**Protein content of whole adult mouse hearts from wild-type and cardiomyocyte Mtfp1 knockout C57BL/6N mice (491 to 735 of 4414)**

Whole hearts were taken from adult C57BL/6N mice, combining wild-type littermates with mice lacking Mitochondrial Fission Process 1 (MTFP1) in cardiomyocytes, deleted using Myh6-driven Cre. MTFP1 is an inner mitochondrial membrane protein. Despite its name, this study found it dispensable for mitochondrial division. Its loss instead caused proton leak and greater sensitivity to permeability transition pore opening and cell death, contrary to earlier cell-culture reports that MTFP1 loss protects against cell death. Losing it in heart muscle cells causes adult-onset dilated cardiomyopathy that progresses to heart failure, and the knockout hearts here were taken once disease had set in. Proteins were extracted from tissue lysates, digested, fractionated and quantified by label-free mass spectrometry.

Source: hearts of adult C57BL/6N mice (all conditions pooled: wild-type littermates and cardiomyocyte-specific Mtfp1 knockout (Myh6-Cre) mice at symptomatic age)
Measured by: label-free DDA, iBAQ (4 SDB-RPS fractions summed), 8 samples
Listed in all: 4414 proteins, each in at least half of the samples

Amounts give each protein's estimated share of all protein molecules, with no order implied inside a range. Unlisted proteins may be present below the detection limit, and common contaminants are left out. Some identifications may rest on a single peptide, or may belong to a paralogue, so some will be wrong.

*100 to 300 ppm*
Acaa1a/Acaa1b (3-ketoacyl-CoA thiolase A, peroxisomal); Acad8 (Isobutyryl-CoA dehydrogenase, mitochondrial); Adsl (Adenylosuccinate lyase); Afg3l2 (Mitochondrial inner membrane m-AAA protease component AFG3L2); Agl (Glycogen debranching enzyme); Anp32a (Acidic leucine-rich nuclear phosphoprotein 32 family member A); Anxa7 (Annexin A7); Apip (Methylthioribulose-1-phosphate dehydratase); Apoc3 (Apolipoprotein C-III); Arf1/Arf3 (ADP-ribosylation factor 1); Atp5c1 (ATP synthase subunit gamma); Bckdhb (2-oxoisovalerate dehydrogenase subunit beta, mitochondrial); Bphl (Serine hydrolase BPHL); Canx (Calnexin); Cbr1 (Carbonyl reductase [NADPH] 1); Cct2 (T-complex protein 1 subunit beta); Cct8 (T-complex protein 1 subunit theta); Cdh13 (Cadherin-13); Ces1c (Carboxylesterase 1C); Chchd10 (Coiled-coil-helix-coiled-coil-helix domain containing 10); Cisd3 (CDGSH iron-sulfur domain-containing protein 3, mitochondrial); Clic4 (Chloride intracellular channel protein 4).
Cmc2 (COX assembly mitochondrial protein 2 homolog); Coq10a (Coenzyme Q-binding protein COQ10 homolog B, mitochondrial); Cox6a1 (Cytochrome c oxidase subunit 6A1, mitochondrial); Dglucy (D-glutamate cyclase, mitochondrial); Dnm1l (Dynamin-1-like protein); Dpysl2 (Dihydropyrimidinase-related protein 2); Eef1a1 (Elongation factor 1-alpha 1); Eif4a1 (Eukaryotic initiation factor 4A-I); Ethe1 (Persulfide dioxygenase ETHE1, mitochondrial); Fam136a (Protein FAM136A); Fam210a (Protein FAM210A); Fech (Ferrochelatase, mitochondrial); Fga (Fibrinogen alpha chain); Gc (Vitamin D-binding protein); Gcdh (Glutaryl-CoA dehydrogenase, mitochondrial); Gmpr (GMP reductase 1); Gng5 (Guanine nucleotide-binding protein G(I)/G(S)/G(O) subunit gamma-5); Gpd1 (Glycerol-3-phosphate dehydrogenase [NAD(+)], cytoplasmic); Gpd1l (Glycerol-3-phosphate dehydrogenase 1-like protein); H1-4 (Histone H1.4); Hagh (Hydroxyacylglutathione hydrolase, mitochondrial); Higd2a (HIG1 domain family member 2A).
Hmgb1 (High mobility group protein B1); Hmgcl (Hydroxymethylglutaryl-CoA lyase, mitochondrial); Hsp90b1 (Endoplasmin); Hspa4 (Heat shock 70 kDa protein 4); Hspb7 (Heat shock protein beta-7); Ighv1-18 (Immunoglobulin heavy variable V1-18); Isca2 (Iron-sulfur cluster assembly 2 homolog, mitochondrial); Kyat3 (Kynurenine--oxoglutarate transaminase 3); Lap3 (Cytosol aminopeptidase); Maob (Amine oxidase [flavin-containing] B); Map4 (Microtubule-associated protein 4); Marcks (Myristoylated alanine-rich C-kinase substrate); Mdp1 (Magnesium-dependent phosphatase 1); Me3 (NADP-dependent malic enzyme, mitochondrial); Mix23 (Protein MIX23); Mlycd (Malonyl-CoA decarboxylase, mitochondrial); Msra (Mitochondrial peptide methionine sulfoxide reductase); Msrb2 (Methionine-R-sulfoxide reductase B2, mitochondrial); Mtfp1 (Mitochondrial fission process protein 1); Mtnd1 (NADH-ubiquinone oxidoreductase chain 1); Mug1 (Murinoglobulin-1); Ndufaf2 (NADH dehydrogenase [ubiquinone] 1 alpha subcomplex assembly factor 2).
Ndufaf4 (NADH dehydrogenase [ubiquinone] 1 alpha subcomplex assembly factor 4); Nebl (Nebulette); Nol3 (Nucleolar protein 3); Nqo2 (Ribosyldihydronicotinamide dehydrogenase [quinone]); Nt5c3a (Cytosolic 5'-nucleotidase 3A); Nudt2 (Bis(5'-nucleosyl)-tetraphosphatase [asymmetrical]); Ociad1 (OCIA domain-containing protein 1); Opa3 (Optic atrophy 3 protein homolog); Pacsin2 (Protein kinase C and casein kinase substrate in neurons protein 2); Paics (Bifunctional phosphoribosylaminoimidazole carboxylase/phosphoribosylaminoimidazole succinocarboxamide synthetase); Pkp2 (Plakophilin-2); Plin4 (Perilipin-4); Plpbp (Pyridoxal phosphate homeostasis protein); Ppp1cb (Serine/threonine-protein phosphatase PP1-beta catalytic subunit); Ppp2ca (Serine/threonine-protein phosphatase 2A catalytic subunit alpha isoform); Prdx4 (Peroxiredoxin-4); Prkar1a (cAMP-dependent protein kinase type I-alpha regulatory subunit); Prkar2a (cAMP-dependent protein kinase type II-alpha regulatory subunit); Psma1 (Proteasome subunit alpha type-1); Psma2 (Proteasome subunit alpha type-2); Psma5 (Proteasome subunit alpha type-5); Psma6 (Proteasome subunit alpha type-6).
Psma7 (Proteasome subunit alpha type-7); Ptgr3 (Prostaglandin reductase-3); Q8VE95 (UPF0598 protein C8orf82 homolog); Qdpr (Dihydropteridine reductase); Rab10 (Ras-related protein Rab-10); Rab14 (Ras-related protein Rab-14); Rab6a (Ras-related protein Rab-6A); Rab7a (Ras-related protein Rab-7a); Rhoa (Transforming protein RhoA); Rmdn1 (Regulator of microtubule dynamics protein 1); Rnh1 (Ribonuclease inhibitor); Rpl10a (Large ribosomal subunit protein uL1); Rpl11 (Large ribosomal subunit protein uL5); Rpl17 (Large ribosomal subunit protein uL22); Rpl18 (Large ribosomal subunit protein eL18); Rpl18a (Large ribosomal subunit protein eL20); Rpl22 (Large ribosomal subunit protein eL22); Rpl24 (Large ribosomal subunit protein eL24); Rpl26 (Large ribosomal subunit protein uL24); Rpl28 (Large ribosomal subunit protein eL28); Rpl30 (Large ribosomal subunit protein eL30); Rpl31 (Large ribosomal subunit protein eL31).
Rpl35 (Large ribosomal subunit protein uL29); Rpl35a (Large ribosomal subunit protein eL33); Rpl37a (Large ribosomal subunit protein eL43); Rpl38 (Large ribosomal subunit protein eL38); Rpl6 (Large ribosomal subunit protein eL6); Rpl7 (Large ribosomal subunit protein uL30); Rpl7a (Large ribosomal subunit protein eL8); Rps11 (Small ribosomal subunit protein uS17); Rps13 (Small ribosomal subunit protein uS15); Rps16 (Small ribosomal subunit protein uS9); Rps18 (Small ribosomal subunit protein uS13); Rps2 (Small ribosomal subunit protein uS5); Rps26 (Small ribosomal subunit protein eS26); Rps9 (Small ribosomal subunit protein uS4); Rsu1 (Ras suppressor protein 1); S100a11 (Protein S100-A11); Sar1a (Small COPII coat GTPase SAR1A); Sdhd (Succinate dehydrogenase [ubiquinone] cytochrome b small subunit, mitochondrial); Serpina1b (Alpha-1-antitrypsin 1-2); Serpinh1 (Serpin H1); Sfn (14-3-3 protein sigma); Sirt5 (NAD-dependent protein deacylase sirtuin-5, mitochondrial).
Stip1 (Stress-induced-phosphoprotein 1); Taco1 (Translational activator of cytochrome c oxidase 1); Tagln (Transgelin); Taldo1 (Transaldolase); Tfam (Transcription factor A, mitochondrial); Timm10 (Mitochondrial import inner membrane translocase subunit Tim10); Timm44 (Mitochondrial import inner membrane translocase subunit TIM44); Timm50 (Mitochondrial import inner membrane translocase subunit TIM50); Tmem14c (Transmembrane protein 14C); Tomm40 (Mitochondrial import receptor subunit TOM40 homolog); Tpm3 (Tropomyosin 3, gamma); Trap1 (Heat shock protein 75 kDa, mitochondrial); Tsfm (Elongation factor Ts, mitochondrial); Tuba8 (Tubulin alpha-8 chain); Tubb5 (Tubulin beta-5 chain); Txn2 (Thioredoxin, mitochondrial); Ube2v1 (Ubiquitin-conjugating enzyme E2 variant 1); Uchl3/Uchl4 (Ubiquitin carboxyl-terminal hydrolase isozyme L3); Uqcc2 (Ubiquinol-cytochrome c reductase complex assembly factor 2); Vamp3 (Vesicle-associated membrane protein 3); Vps29 (Vacuolar protein sorting-associated protein 29); Vwa8 (von Willebrand factor A domain-containing protein 8).
Ybx1 (Y-box-binding protein 1); Ywhah (14-3-3 protein eta).

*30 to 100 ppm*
Abhd11 (sn-1-specific diacylglycerol lipase ABHD11); Afg1l (AFG1-like ATPase); Ahcy (Adenosylhomocysteinase); Ahnak (AHNAK nucleoprotein); Apoe (Apolipoprotein E); Arl6ip5 (PRA1 family protein 3); Asph (Aspartate-beta-hydroxylase); Atp11a (Phospholipid-transporting ATPase IH); C3 (Complement C3); Calu (Calumenin).
Cav3 (Caveolin-3); Cct4 (T-complex protein 1 subunit delta); Cct6a (T-complex protein 1 subunit zeta); Cd81 (CD81 antigen); Clpp (ATP-dependent Clp protease proteolytic subunit, mitochondrial); Cltc (Clathrin heavy chain 1); Cmpk1 (UMP-CMP kinase); Comt (Catechol O-methyltransferase); Coq5 (2-methoxy-6-polyprenyl-1,4-benzoquinol methylase, mitochondrial); Ctsb (Cathepsin B).
Cyb5b (Cytochrome b5 type B); Dnaja2 (DnaJ homolog subfamily A member 2); Dynlrb1 (Dynein light chain roadblock-type 1); Eef1d (Elongation factor 1-delta); Elob (Elongin-B); Eloc (Elongin-C); Endog (Endonuclease G, mitochondrial); Etfrf1 (Electron transfer flavoprotein regulatory factor 1); Fhl1 (Four and a half LIM domains protein 1); Fkbp4 (Peptidyl-prolyl cis-trans isomerase FKBP4).
Gbp6 (Guanylate-binding protein 6); Gfm1 (Elongation factor G, mitochondrial); Glrx3 (Glutaredoxin-3); Gnb1 (Guanine nucleotide-binding protein G(I)/G(S)/G(T) subunit beta-1); Hccs (Holocytochrome c-type synthase); Hhatl (Protein-cysteine N-palmitoyltransferase HHAT-like protein); Hspb2 (Heat shock protein beta-2); Itgb1 (Integrin beta-1); Jup (Junction plakoglobin); Lum (Lumican).
Lyrm4 (LYR motif-containing protein 4); Mecr (Enoyl-[acyl-carrier-protein] reductase, mitochondrial); Myl6 (Myosin light polypeptide 6); Myom1 (Myomesin-1); Naxd (ATP-dependent (S)-NAD(P)H-hydrate dehydratase); Ndufaf3 (NADH dehydrogenase [ubiquinone] 1 alpha subcomplex assembly factor 3); Npepps (Puromycin-sensitive aminopeptidase); Otub1 (Ubiquitin thioesterase OTUB1); Pcmt1 (Protein-L-isoaspartate(D-aspartate) O-methyltransferase); Pcp4l1 (Purkinje cell protein 4-like protein 1).
Pdk1 ([Pyruvate dehydrogenase (acetyl-transferring)] kinase isozyme 1, mitochondrial); Pdlim1 (PDZ and LIM domain protein 1); Pmpca (Mitochondrial-processing peptidase subunit alpha); Psma3 (Proteasome subunit alpha type-3); Psmb5 (Proteasome subunit beta type-5); Psmb6 (Proteasome subunit beta type-6); Ptges2 (Prostaglandin E synthase 2); Pum3 (Pumilio homolog 3); Rad23b (UV excision repair protein RAD23 homolog B); Rpl10/Rpl10l (Large ribosomal subunit protein uL16).
Rpl13a (Large ribosomal subunit protein uL13); Rpl14 (Large ribosomal subunit protein eL14); Rpl15 (Large ribosomal subunit protein eL15); Rpl27 (Large ribosomal subunit protein eL27); Rpl27a (Large ribosomal subunit protein uL15); Rpl4 (Large ribosomal subunit protein uL4); Rpl5 (Large ribosomal subunit protein uL18); Rps15a (Small ribosomal subunit protein uS8); Rps21 (Small ribosomal subunit protein eS21); Rps6 (Small ribosomal subunit protein eS6).
Ryr2 (Ryanodine receptor 2); S100a13 (Protein S100-A13); Sart3 (Spliceosome associated factor 3, U4/U6 recycling protein); Sccpdh (Saccharopine dehydrogenase-like oxidoreductase); Sdr39u1 (Epimerase family protein SDR39U1); Slc25a42 (Mitochondrial coenzyme A transporter SLC25A42); Snca (Alpha-synuclein); Ssbp1 (Single-stranded DNA-binding protein, mitochondrial); St13 (Hsc70-interacting protein); Sypl1 (Synaptophysin like 1).
Tf (Serotransferrin); Tmem126a (Transmembrane protein 126A); Tmem65 (Transmembrane protein 65); Tpm4 (Tropomyosin alpha-4 chain); Txnl1 (Thioredoxin-like protein 1); Txnrd2 (Thioredoxin reductase 2, mitochondrial); Ube2m (NEDD8-conjugating enzyme Ubc12); Ywhab (14-3-3 protein beta/alpha); Zbtb8os (Protein archease).